Title: Mycolicibacterium smegmatis rpsI, Small ribosomal subunit protein uS9

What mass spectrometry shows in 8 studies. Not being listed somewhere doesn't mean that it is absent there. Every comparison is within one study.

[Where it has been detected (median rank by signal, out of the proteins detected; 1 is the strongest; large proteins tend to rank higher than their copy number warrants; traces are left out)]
• cultured cells — no. 19 of 2800 (7 studies, 4 to 160)

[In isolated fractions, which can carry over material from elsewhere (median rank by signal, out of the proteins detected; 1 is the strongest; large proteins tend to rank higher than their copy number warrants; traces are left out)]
• cultured cells, ribosomes — no. 18 of 3100 (1 study)
• cultured cells, soluble fraction — no. 320 of 1600 (1 study)